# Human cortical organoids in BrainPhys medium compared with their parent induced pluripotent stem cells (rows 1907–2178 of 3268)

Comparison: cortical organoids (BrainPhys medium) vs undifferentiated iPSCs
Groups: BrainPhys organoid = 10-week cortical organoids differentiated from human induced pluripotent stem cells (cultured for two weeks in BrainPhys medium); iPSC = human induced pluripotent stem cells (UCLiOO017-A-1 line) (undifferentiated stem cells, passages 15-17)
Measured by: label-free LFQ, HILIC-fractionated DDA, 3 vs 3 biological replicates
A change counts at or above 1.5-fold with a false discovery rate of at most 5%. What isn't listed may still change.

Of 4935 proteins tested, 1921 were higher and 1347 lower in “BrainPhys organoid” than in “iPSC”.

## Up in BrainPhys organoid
Symbol	Accession	Description	Fold	Replicates agreeing	q
ARPC4	P59998	Actin-related protein 2/3 complex subunit 4	3-fold	3/3	0.0003
AP2S1	P53680	AP-2 complex subunit sigma	3-fold	3/3	0.006
CCDC22	O60826	Coiled-coil domain-containing protein 22	3-fold	3/3	0.0006
NDUFS2	O75306	NADH dehydrogenase [ubiquinone] iron-sulfur protein 2, mitochondrial	3-fold	3/3	0.0001
DCTN1	Q14203	Dynactin subunit 1	3-fold	3/3	5e-05
ARHGEF7	Q14155	Rho guanine nucleotide exchange factor 7	3-fold	3/3	0.0001
VPS13D	Q5THJ4	Intermembrane lipid transfer protein VPS13D	3-fold	3/3	0.001
NDUFA9	Q16795	NADH dehydrogenase [ubiquinone] 1 alpha subcomplex subunit 9, mitochondrial	3-fold	3/3	0.0002
TTC9	Q92623	Tetratricopeptide repeat protein 9A	3-fold	3/3	0.0008
ATP6AP1	Q15904	V-type proton ATPase subunit S1	3-fold	3/3	0.004
CHCHD3	Q9NX63	MICOS complex subunit MIC19	3-fold	3/3	0.004
CKMT1A	P12532	Creatine kinase U-type, mitochondrial	3-fold	3/3	0.004
ATP2B3	Q16720	Plasma membrane calcium-transporting ATPase 3	3-fold	3/3	0.002
NAGK	Q9UJ70	N-acetyl-D-glucosamine kinase	3-fold	3/3	0.0001
GABRB3	P28472	Gamma-aminobutyric acid receptor subunit beta-3	3-fold	3/3	0.03
BAD	Q92934	Bcl2-associated agonist of cell death	3-fold	3/3	0.006
SNX7	Q9UNH6	Sorting nexin-7	3-fold	3/3	0.02
HECTD3	Q5T447	E3 ubiquitin-protein ligase HECTD3	3-fold	3/3	0.0008
PITRM1	Q5JRX3	Presequence protease, mitochondrial	3-fold	3/3	8e-05
SLC38A1	Q9H2H9	Sodium-coupled neutral amino acid symporter 1	3-fold	3/3	0.002
EVL	Q9UI08	Ena/VASP-like protein	3-fold	3/3	0.02
MARCKS	P29966	Myristoylated alanine-rich C-kinase substrate	2.9-fold	3/3	0.0002
CAMLG	P49069	Guided entry of tail-anchored proteins factor CAMLG	2.9-fold	3/3	0.001
EXOC5	O00471	Exocyst complex component 5	2.9-fold	3/3	0.0003
AP2A1	O95782	AP-2 complex subunit alpha-1	2.9-fold	3/3	0.0004
RRAS2	P62070	Ras-related protein R-Ras2	2.9-fold	3/3	0.002
HTRA2	O43464	Serine protease HTRA2, mitochondrial	2.9-fold	3/3	0.003
ATP1A2	P50993	Sodium/potassium-transporting ATPase subunit alpha-2	2.9-fold	3/3	0.0009
RAB4A	P20338	Ras-related protein Rab-4A	2.9-fold	3/3	0.0008
ATP5F1A	P25705	ATP synthase F(1) complex subunit alpha, mitochondrial	2.9-fold	3/3	0.0003
MAPK3	P27361	Mitogen-activated protein kinase 3	2.9-fold	3/3	0.002
CLPP	Q16740	ATP-dependent Clp protease proteolytic subunit, mitochondrial	2.9-fold	3/3	0.001
RALGAPB	Q86X10	Ral GTPase-activating protein subunit beta	2.9-fold	3/3	0.0002
ANKFY1	Q9P2R3	Rabankyrin-5	2.9-fold	3/3	0.0004
HABP4	Q5JVS0	Intracellular hyaluronan-binding protein 4	2.9-fold	2/2	0.009
MAP7D1	Q3KQU3	MAP7 domain-containing protein 1	2.9-fold	3/3	0.0003
ALG9	Q9H6U8	Alpha-1,2-mannosyltransferase ALG9	2.9-fold	3/3	0.001
MTPN	P58546	Myotrophin	2.9-fold	2/2	0.02
SLC25A3	Q00325	Solute carrier family 25 member 3	2.9-fold	3/3	0.004
NIT1	Q86X76	Deaminated glutathione amidase	2.9-fold	3/3	0.001
HSPA13	P48723	Heat shock 70 kDa protein 13	2.9-fold	3/3	0.0004
SELENOT	P62341	Thioredoxin reductase-like selenoprotein T	2.9-fold	3/3	0.005
ACSS2	Q9NR19	Acetyl-coenzyme A synthetase, cytoplasmic	2.9-fold	3/3	0.0003
CELF1	Q92879	CUGBP Elav-like family member 1	2.9-fold	3/3	0.0009
DMAC2L	Q99766	ATP synthase subunit s, mitochondrial	2.8-fold	3/3	0.006
NAPG	Q99747	Gamma-soluble NSF attachment protein	2.8-fold	3/3	0.0007
MCCC1	Q96RQ3	Methylcrotonoyl-CoA carboxylase subunit alpha, mitochondrial	2.8-fold	3/3	0.0006
SLC27A1	Q6PCB7	Long-chain fatty acid transport protein 1	2.8-fold	3/3	0.01
MAPK1	P28482	Mitogen-activated protein kinase 1	2.8-fold	3/3	0.003
OPA1	O60313	Dynamin-like GTPase OPA1, mitochondrial	2.8-fold	3/3	0.0006
RABGAP1	Q9Y3P9	Rab GTPase-activating protein 1	2.8-fold	3/3	0.0005
SAMM50	Q9Y512	Sorting and assembly machinery component 50 homolog	2.8-fold	3/3	0.001
ECHS1	P30084	Enoyl-CoA hydratase, mitochondrial	2.8-fold	3/3	0.0007
VPS39	Q96JC1	Vam6/Vps39-like protein	2.8-fold	3/3	0.001
CLCN7	P51798	H(+)/Cl(-) exchange transporter 7	2.8-fold	3/3	0.002
EXOC3	O60645	Exocyst complex component 3	2.8-fold	3/3	0.0004
PEPD	P12955	Xaa-Pro dipeptidase	2.8-fold	3/3	0.001
MYEF2	Q9P2K5	Myelin expression factor 2	2.8-fold	3/3	0.0003
SNX15	Q9NRS6	Sorting nexin-15	2.8-fold	3/3	0.002
EXOC2	Q96KP1	Exocyst complex component 2	2.8-fold	3/3	0.0002
SORBS2	O94875	Sorbin and SH3 domain-containing protein 2	2.8-fold	3/3	0.001
GIT1	Q9Y2X7	ARF GTPase-activating protein GIT1	2.8-fold	3/3	0.0002
LDAH	Q9H6V9	Lipid droplet-associated hydrolase	2.8-fold	3/3	0.003
FAF2	Q96CS3	FAS-associated factor 2	2.8-fold	3/3	0.004
PLD3	Q8IV08	5'-3' exonuclease PLD3	2.8-fold	3/3	0.0001
AHCYL2	Q96HN2	Adenosylhomocysteinase 3	2.8-fold	3/3	0.003
TBCB	Q99426	Tubulin-folding cofactor B	2.8-fold	3/3	0.002
TPI1	P60174	Triosephosphate isomerase	2.8-fold	3/3	0.0003
LZIC	Q8WZA0	Protein LZIC	2.8-fold	3/3	0.005
RAB7A	P51149	Ras-related protein Rab-7a	2.8-fold	3/3	0.001
COQ7	Q99807	NADPH-dependent 3-demethoxyubiquinone 3-hydroxylase, mitochondrial	2.8-fold	3/3	0.003
ACADSB	P45954	Short/branched chain specific acyl-CoA dehydrogenase, mitochondrial	2.8-fold	3/3	0.0003
VEZT	Q9HBM0	Vezatin	2.8-fold	3/3	0.002
ATP5F1B	P06576	ATP synthase F(1) complex subunit beta, mitochondrial	2.8-fold	3/3	0.0002
ANXA6	P08133	Annexin A6	2.8-fold	3/3	0.0001
DIP2B	Q9P265	Disco-interacting protein 2 homolog B	2.8-fold	3/3	0.0002
AK5	Q9Y6K8	Adenylate kinase isoenzyme 5	2.8-fold	3/3	0.02
ESD	P10768	S-formylglutathione hydrolase	2.8-fold	3/3	0.0004
GNPAT	O15228	Dihydroxyacetone phosphate acyltransferase	2.8-fold	3/3	0.0006
SLC25A1	P53007	Tricarboxylate transport protein, mitochondrial	2.8-fold	3/3	0.0002
THTPA	Q9BU02	Thiamine-triphosphatase	2.7-fold	2/2	0.004
ENOPH1	Q9UHY7	Enolase-phosphatase E1	2.7-fold	3/3	0.004
CYB5B	O43169	Cytochrome b5 type B	2.7-fold	3/3	0.002
PRKAA1	Q13131	5'-AMP-activated protein kinase catalytic subunit alpha-1	2.7-fold	3/3	0.004
ATP5ME	P56385	ATP synthase F(0) complex subunit e, mitochondrial	2.7-fold	3/3	0.001
COX4I1	P13073	Cytochrome c oxidase subunit 4 isoform 1, mitochondrial	2.7-fold	3/3	0.0008
RAPH1	Q70E73	Ras-associated and pleckstrin homology domains-containing protein 1	2.7-fold	3/3	0.01
MARK3	P27448	MAP/microtubule affinity-regulating kinase 3	2.7-fold	3/3	0.0008
NDUFAF3	Q9BU61	NADH dehydrogenase [ubiquinone] 1 alpha subcomplex assembly factor 3	2.7-fold	3/3	0.008
ALDH6A1	Q02252	Methylmalonate-semialdehyde/malonate-semialdehyde dehydrogenase [acylating], mitochondrial	2.7-fold	3/3	0.0004
PIP4K2B	P78356	Phosphatidylinositol 5-phosphate 4-kinase type-2 beta	2.7-fold	3/3	0.0004
MTX2	O75431	Metaxin-2	2.7-fold	3/3	0.0009
MAP2K6	P52564	Dual specificity mitogen-activated protein kinase kinase 6	2.7-fold	3/3	0.0007
CFL1	P23528	Cofilin-1	2.7-fold	3/3	0.0004
RABGEF1	Q9UJ41	Rab5 GDP/GTP exchange factor	2.7-fold	3/3	0.001
SDHB	P21912	Succinate dehydrogenase [ubiquinone] iron-sulfur subunit, mitochondrial	2.7-fold	3/3	0.0008
NEU1	Q99519	Sialidase-1	2.7-fold	3/3	0.002
VPS29	Q9UBQ0	Vacuolar protein sorting-associated protein 29	2.7-fold	3/3	0.001
UBXN2B	Q14CS0	UBX domain-containing protein 2B	2.7-fold	3/3	0.003
TRIM36	Q9NQ86	E3 ubiquitin-protein ligase TRIM36	2.7-fold	3/3	0.01
GPHN	Q9NQX3	Gephyrin	2.7-fold	3/3	0.001
KLC2	Q9H0B6	Kinesin light chain 2	2.7-fold	3/3	0.0003
PRDX3	P30048	Thioredoxin-dependent peroxide reductase, mitochondrial	2.7-fold	3/3	0.002
SEL1L	Q9UBV2	Protein sel-1 homolog 1	2.7-fold	3/3	0.0009
AHCYL1	O43865	S-adenosylhomocysteine hydrolase-like protein 1	2.7-fold	3/3	0.0004
PRKACA	P17612	cAMP-dependent protein kinase catalytic subunit alpha	2.7-fold	3/3	0.006
TAOK1	Q7L7X3	Serine/threonine-protein kinase TAO1	2.7-fold	3/3	0.0003
PPP3R1	P63098	Calcineurin subunit B type 1	2.7-fold	3/3	0.004
OCIAD2	Q56VL3	OCIA domain-containing protein 2	2.7-fold	3/3	0.008
PPP2CB	P62714	Serine/threonine-protein phosphatase 2A catalytic subunit beta isoform	2.7-fold	3/3	0.005
EML1	O00423	Echinoderm microtubule-associated protein-like 1	2.7-fold	3/3	0.008
ASS1	P00966	Argininosuccinate synthase	2.7-fold	3/3	0.002
GATD3	P0DPI2	Glutamine amidotransferase-like class 1 domain-containing protein 3, mitochondrial	2.7-fold	3/3	0.001
MCU	Q8NE86	Calcium uniporter protein, mitochondrial	2.7-fold	3/3	0.0005
BOLA2	Q9H3K6	BolA-like protein 2	2.7-fold	3/3	0.004
CAPN5	O15484	Calpain-5	2.7-fold	3/3	0.001
CNP	P09543	2',3'-cyclic-nucleotide 3'-phosphodiesterase	2.7-fold	3/3	0.003
HARS2	P49590	Histidine--tRNA ligase, mitochondrial	2.6-fold	3/3	0.001
PLA2G15	Q8NCC3	Lysosomal phospholipase A and acyltransferase	2.6-fold	3/3	0.003
CLYBL	Q8N0X4	Citramalyl-CoA lyase, mitochondrial	2.6-fold	3/3	0.004
GNL1	P36915	Guanine nucleotide-binding protein-like 1	2.6-fold	3/3	0.0003
AP3M2	P53677	AP-3 complex subunit mu-2	2.6-fold	3/3	0.01
VPS41	P49754	Vacuolar protein sorting-associated protein 41 homolog	2.6-fold	3/3	0.001
SMS	P52788	Spermine synthase	2.6-fold	3/3	0.002

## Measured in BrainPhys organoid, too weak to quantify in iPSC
Gene	Accession	Name	Replicates detected
RABIF	P47224	Guanine nucleotide exchange factor MSS4	3/3
CD151	P48509	CD151 antigen	3/3
FAT4	Q6V0I7	Protocadherin Fat 4	3/3
SPATA20	Q8TB22	Spermatogenesis-associated protein 20	3/3
ADCY1	Q08828	Adenylate cyclase type 1	3/3
SLC30A6	Q6NXT4	Zinc transporter 6	3/3
PAK6	Q9NQU5	Serine/threonine-protein kinase PAK 6	3/3
APC2	O95996	Adenomatous polyposis coli protein 2	3/3
SCN2B	O60939	Sodium channel regulatory subunit beta-2	3/3
CBLN2	Q8IUK8	Cerebellin-2	3/3
COQ10B	Q9H8M1	Coenzyme Q-binding protein COQ10 homolog B, mitochondrial	3/3
ASPHD2	Q6ICH7	Aspartate beta-hydroxylase domain-containing protein 2	3/3
CEPT1	Q9Y6K0	Choline/ethanolaminephosphotransferase 1	3/3
HACE1	Q8IYU2	E3 ubiquitin-protein ligase HACE1	3/3
INSR	P06213	Insulin receptor	3/3
HIVEP2	P31629	Transcription factor HIVEP2	3/3
ASIC1	P78348	Acid-sensing ion channel 1	3/3
CHRM3	P20309	Muscarinic acetylcholine receptor M3	3/3
SLC43A2	Q8N370	Large neutral amino acids transporter small subunit 4	3/3
ST8SIA1	Q92185	Alpha-N-acetylneuraminide alpha-2,8-sialyltransferase	3/3
RGS20	O76081	Regulator of G-protein signaling 20	3/3
CABLES2	Q9BTV7	CDK5 and ABL1 enzyme substrate 2	3/3
ANKS1B	Q7Z6G8	Ankyrin repeat and sterile alpha motif domain-containing protein 1B	3/3

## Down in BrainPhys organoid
Symbol	Accession	Description	Fold	Replicates agreeing	q
RPA1	P27694	Replication protein A 70 kDa DNA-binding subunit	3.6-fold	3/3	0.002
RBM26	Q5T8P6	RNA-binding protein 26	3.6-fold	3/3	0.0003
CTTN	Q14247	Src substrate cortactin	3.6-fold	3/3	0.0004
TMX2	Q9Y320	Thioredoxin-related transmembrane protein 2	3.6-fold	3/3	0.002
HECTD1	Q9ULT8	E3 ubiquitin-protein ligase HECTD1	3.6-fold	3/3	0.0001
ATIC	P31939	Bifunctional purine biosynthesis protein ATIC	3.6-fold	3/3	2e-05
CPSF1	Q10570	Cleavage and polyadenylation specificity factor subunit 1	3.6-fold	3/3	0.0002
ANKS1A	Q92625	Ankyrin repeat and SAM domain-containing protein 1A	3.6-fold	3/3	0.0004
ITGB1	P05556	Integrin beta-1	3.6-fold	3/3	0.0006
SAP130	Q9H0E3	Histone deacetylase complex subunit SAP130	3.6-fold	3/3	0.0004
ORC3	Q9UBD5	Origin recognition complex subunit 3	3.6-fold	2/2	0.001
MYH9	P35579	Myosin-9	3.6-fold	3/3	2e-05
NRDC	O43847	Nardilysin	3.5-fold	3/3	7e-05
DIAPH1	O60610	Protein diaphanous homolog 1	3.5-fold	3/3	5e-05
ELP2	Q6IA86	Elongator complex protein 2	3.5-fold	3/3	0.004
RDX	P35241	Radixin	3.5-fold	3/3	0.0009
SPTLC1	O15269	Serine palmitoyltransferase 1	3.5-fold	3/3	0.0002
TUBGCP2	Q9BSJ2	Gamma-tubulin complex component 2	3.5-fold	3/3	0.002
GTF2I	P78347	General transcription factor II-I	3.5-fold	3/3	6e-05
FKBP3	Q00688	Peptidyl-prolyl cis-trans isomerase FKBP3	3.5-fold	3/3	0.0004
PPP4R3A	Q6IN85	Serine/threonine-protein phosphatase 4 regulatory subunit 3A	3.5-fold	3/3	0.001
GTPBP10	A4D1E9	GTP-binding protein 10	3.5-fold	3/3	0.003
MAPKAPK2	P49137	MAP kinase-activated protein kinase 2	3.5-fold	2/2	0.002
ARPP19	P56211	cAMP-regulated phosphoprotein 19	3.5-fold	3/3	0.003
NLN	Q9BYT8	Neurolysin, mitochondrial	3.5-fold	3/3	6e-05
EIF3F	O00303	Eukaryotic translation initiation factor 3 subunit F	3.5-fold	3/3	0.0002
RNPEP	Q9H4A4	Aminopeptidase B	3.5-fold	3/3	0.0005
CBX5	P45973	Chromobox protein homolog 5	3.5-fold	3/3	0.0002
SSB	P05455	Lupus La protein	3.5-fold	3/3	0.0004
ARID4B	Q4LE39	AT-rich interactive domain-containing protein 4B	3.5-fold	2/2	0.003
ARMC9	Q7Z3E5	LisH domain-containing protein ARMC9	3.4-fold	2/2	0.02
RBBP7	Q16576	Histone-binding protein RBBP7	3.4-fold	3/3	0.0001
QTRT2	Q9H974	Queuine tRNA-ribosyltransferase accessory subunit 2	3.4-fold	2/2	0.003
UBE2K	P61086	Ubiquitin-conjugating enzyme E2 K	3.4-fold	3/3	0.0002
BRD1	O95696	Bromodomain-containing protein 1	3.4-fold	3/3	0.002
ECE1	P42892	Endothelin-converting enzyme 1	3.4-fold	2/2	0.01
SPARC	P09486	SPARC	3.4-fold	3/3	0.0008
LRPAP1	P30533	Alpha-2-macroglobulin receptor-associated protein	3.4-fold	3/3	0.0001
DNASE2	O00115	Deoxyribonuclease-2-alpha	3.4-fold	3/3	0.0009
MAP4K3	Q8IVH8	Mitogen-activated protein kinase kinase kinase kinase 3	3.4-fold	3/3	0.002
MAT2B	Q9NZL9	Methionine adenosyltransferase 2 subunit beta	3.4-fold	3/3	0.0005
LMNA	P02545	Prelamin-A/C	3.4-fold	3/3	0.0002
PPP1R14B	Q96C90	Protein phosphatase 1 regulatory subunit 14B	3.4-fold	2/2	0.001
NCBP2	P52298	Nuclear cap-binding protein subunit 2	3.4-fold	3/3	0.0009
RPS19	P39019	Small ribosomal subunit protein eS19	3.4-fold	3/3	0.0002
MAP4	P27816	Microtubule-associated protein 4	3.4-fold	3/3	0.0005
ANP32E	Q9BTT0	Acidic leucine-rich nuclear phosphoprotein 32 family member E	3.4-fold	2/2	0.001
DAG1	Q14118	Dystroglycan 1	3.4-fold	3/3	0.0005
RPL13A	P40429	Large ribosomal subunit protein uL13	3.4-fold	3/3	0.0007
EMSY	Q7Z589	BRCA2-interacting transcriptional repressor EMSY	3.4-fold	3/3	0.007
CPSF3	Q9UKF6	Cleavage and polyadenylation specificity factor subunit 3	3.4-fold	3/3	0.001
HTATSF1	O43719	17S U2 SnRNP complex component HTATSF1	3.4-fold	3/3	0.0001
PUF60	Q9UHX1	Poly(U)-binding-splicing factor PUF60	3.4-fold	3/3	0.0002
EIF3I	Q13347	Eukaryotic translation initiation factor 3 subunit I	3.4-fold	3/3	0.0001
MIX23	Q4VC31	Protein MIX23	3.4-fold	2/2	0.005
MAGI1	Q96QZ7	Membrane-associated guanylate kinase, WW and PDZ domain-containing protein 1	3.4-fold	3/3	0.05
ACACA	Q13085	Acetyl-CoA carboxylase 1	3.4-fold	3/3	0.0002
CALM3/CALM2/CALM1	P0DP25	Calmodulin-3	3.4-fold	3/3	0.005
ASH2L	Q9UBL3	Set1/Ash2 histone methyltransferase complex subunit ASH2	3.3-fold	3/3	0.0003
DDX46	Q7L014	Probable ATP-dependent RNA helicase DDX46	3.3-fold	3/3	0.0002
CAPZA1	P52907	F-actin-capping protein subunit alpha-1	3.3-fold	3/3	0.0001
ASCC2	Q9H1I8	Activating signal cointegrator 1 complex subunit 2	3.3-fold	2/2	0.002
BUB3	O43684	Mitotic checkpoint protein BUB3	3.3-fold	3/3	8e-05
DVL2	O14641	Segment polarity protein dishevelled homolog DVL-2	3.3-fold	3/3	0.003
JUP	P14923	Junction plakoglobin	3.3-fold	3/3	0.0001
PDS5A	Q29RF7	Sister chromatid cohesion protein PDS5 homolog A	3.3-fold	3/3	0.0008
ANAPC4	Q9UJX5	Anaphase-promoting complex subunit 4	3.3-fold	3/3	0.002
MARCKSL1	P49006	MARCKS-related protein	3.3-fold	3/3	0.003
CDK11B	P21127	Cyclin-dependent kinase 11B	3.3-fold	3/3	0.0001
RCC1	P18754	Regulator of chromosome condensation	3.3-fold	3/3	0.0001
SMC1A	Q14683	Structural maintenance of chromosomes protein 1A	3.3-fold	3/3	6e-05
B4GALT4	O60513	Beta-1,4-galactosyltransferase 4	3.3-fold	2/2	0.002
EXOSC6	Q5RKV6	Exosome complex component MTR3	3.3-fold	3/3	0.0005
NQO2	P16083	Ribosyldihydronicotinamide dehydrogenase [quinone]	3.3-fold	3/3	0.002
EED	O75530	Polycomb protein EED	3.3-fold	2/2	0.004
EIF3H	O15372	Eukaryotic translation initiation factor 3 subunit H	3.3-fold	3/3	0.0003
PNO1	Q9NRX1	RNA-binding protein PNO1	3.3-fold	2/2	0.002
NAA30	Q147X3	N-alpha-acetyltransferase 30	3.3-fold	2/2	0.002
ILF3	Q12906	Interleukin enhancer-binding factor 3	3.3-fold	3/3	0.0001
UMPS	P11172	Uridine 5'-monophosphate synthase	3.3-fold	3/3	0.0001
WARS1	P23381	Tryptophan--tRNA ligase, cytoplasmic	3.3-fold	3/3	0.0003
BRD3	Q15059	Bromodomain-containing protein 3	3.3-fold	3/3	0.03
CERT1	Q9Y5P4	Ceramide transfer protein	3.3-fold	3/3	0.0004
FAM50A	Q14320	Protein FAM50A	3.3-fold	3/3	0.0008
TRAFD1	O14545	TRAF-type zinc finger domain-containing protein 1	3.3-fold	2/2	0.002
CPD	O75976	Carboxypeptidase D	3.3-fold	3/3	0.002
DR1	Q01658	Protein Dr1	3.2-fold	2/2	0.009
SMG6	Q86US8	Telomerase-binding protein EST1A	3.2-fold	2/2	0.002
SRSF9	Q13242	Serine/arginine-rich splicing factor 9	3.2-fold	3/3	0.0001
HMGA1	P17096	High mobility group protein HMG-I/HMG-Y	3.2-fold	3/3	0.0009
ECPAS	Q5VYK3	Proteasome adapter and scaffold protein ECM29	3.2-fold	3/3	6e-05
CYCS	P99999	Cytochrome c	3.2-fold	2/2	0.02
CLINT1	Q14677	Clathrin interactor 1	3.2-fold	3/3	0.0005
PPFIA1	Q13136	Liprin-alpha-1	3.2-fold	2/2	0.03
NSD3	Q9BZ95	Histone-lysine N-methyltransferase NSD3	3.2-fold	2/2	0.02
SDF2L1	Q9HCN8	Stromal cell-derived factor 2-like protein 1	3.2-fold	3/3	0.009
SLTM	Q9NWH9	SAFB-like transcription modulator	3.2-fold	3/3	0.0006
CWC22	Q9HCG8	Pre-mRNA-splicing factor CWC22 homolog	3.2-fold	2/2	0.001
ZNF629	Q9UEG4	Zinc finger protein 629	3.2-fold	3/3	0.003
SORD	Q00796	Sorbitol dehydrogenase	3.2-fold	3/3	0.0003
USP10	Q14694	Ubiquitin carboxyl-terminal hydrolase 10	3.2-fold	3/3	0.0004
RPL10A	P62906	Large ribosomal subunit protein uL1	3.2-fold	3/3	0.0001
TUBGCP3	Q96CW5	Gamma-tubulin complex component 3	3.2-fold	3/3	0.001
TBCA	O75347	Tubulin-specific chaperone A	3.2-fold	3/3	0.0004
BAZ1B	Q9UIG0	Tyrosine-protein kinase BAZ1B	3.2-fold	3/3	0.0002
AIMP1	Q12904	Aminoacyl tRNA synthase complex-interacting multifunctional protein 1	3.2-fold	3/3	0.0005
GALM	Q96C23	Galactose mutarotase	3.1-fold	3/3	0.002
RPE	Q96AT9	Ribulose-phosphate 3-epimerase	3.1-fold	2/2	0.004
MOB1B/MOB1A	Q7L9L4	MOB kinase activator 1B	3.1-fold	3/3	0.0004
ABCF2	Q9UG63	ATP-binding cassette sub-family F member 2	3.1-fold	3/3	0.0008
RPL17	P18621	Large ribosomal subunit protein uL22	3.1-fold	3/3	4e-05
RPL23	P62829	Large ribosomal subunit protein uL14	3.1-fold	3/3	0.0002
CSTF3	Q12996	Cleavage stimulation factor subunit 3	3.1-fold	3/3	0.0002
CHERP	Q8IWX8	Calcium homeostasis endoplasmic reticulum protein	3.1-fold	3/3	0.0002
PPIE	Q9UNP9	Peptidyl-prolyl cis-trans isomerase E	3.1-fold	2/2	0.002
USP48	Q86UV5	Ubiquitin carboxyl-terminal hydrolase 48	3.1-fold	3/3	0.002
GTF3C5	Q9Y5Q8	General transcription factor 3C polypeptide 5	3.1-fold	2/2	0.009
TMEM41B	Q5BJD5	Transmembrane protein 41B	3.1-fold	3/3	0.0008
PRDX6	P30041	Peroxiredoxin-6	3.1-fold	3/3	0.0002
MORF4L1	Q9UBU8	Mortality factor 4-like protein 1	3.1-fold	3/3	0.0008
IPO8	O15397	Importin-8	3.1-fold	3/3	0.02
ANAPC5	Q9UJX4	Anaphase-promoting complex subunit 5	3.1-fold	3/3	0.002
ATXN2L	Q8WWM7	Ataxin-2-like protein	3.1-fold	3/3	0.0003
NTPCR	Q9BSD7	Cancer-related nucleoside-triphosphatase	3.1-fold	3/3	0.001
GGCT	O75223	Gamma-glutamylcyclotransferase	3.1-fold	3/3	0.02